**TMEM132B, Transmembrane protein 132B in Homo sapiens**

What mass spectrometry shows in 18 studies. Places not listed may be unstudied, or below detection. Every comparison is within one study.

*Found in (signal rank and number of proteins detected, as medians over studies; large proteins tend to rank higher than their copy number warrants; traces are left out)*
- cerebrospinal fluid; #830 of 1600 (3 studies, 820 to 1000)
- prefrontal cortex; #2400 of 8500 (1 study)
- iPSC-derived macrophages; #3800 of 9100 (1 study)
- temporal cortex; #3200 of 5300 (1 study)
- cerebral cortex; #3500 of 6200 (2 studies, 3200 to 3800)
- hippocampus; #3200 of 4800 (1 study)
- white matter; #3900 of 6900 (1 study)
- cortical organoids; #4000 of 6100 (1 study)
- D283 Med cells; #5100 of 9600 (1 study)
- iPSC-derived neural cells; #4700 of 8300 (1 study)
- iPSC-derived dopaminergic neurons; #5500 of 8800 (1 study)

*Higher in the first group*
- cortical organoids (IDMA medium) vs undifferentiated iPSCs, in 10-week cortical organoids differentiated from human induced pluripotent stem cells vs human induced pluripotent stem cells (UCLiOO017-A-1 line): quantified only in IDMA organoid (n=3)
- cortical organoids (BrainPhys medium) vs undifferentiated iPSCs, in 10-week cortical organoids differentiated from human induced pluripotent stem cells vs human induced pluripotent stem cells (UCLiOO017-A-1 line): quantified only in BrainPhys organoid (n=3)
- 14 days of differentiation (PBS) vs undifferentiated, in human neural stem cells differentiated in culture for 14 days vs human neural stem cells in culture: 1.6-fold (n=3)

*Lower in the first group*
- embryoid body differentiation vs undifferentiated stem cells, in embryoid bodies differentiated from human HS980 embryonic stem cells vs human HS980 embryonic stem cells: 1.6-fold (n=3)
- day 14 of neuronal induction vs undifferentiated iPSCs, in human iPSC-derived cells carrying doxycycline-inducible NGN2, cultured feeder-free: quantified only in iPSC (n=3)
- semantic dementia vs non-demented controls, in laser-microdissected grey matter of temporal cortex from human post-mortem brain: 1.6-fold (n=22)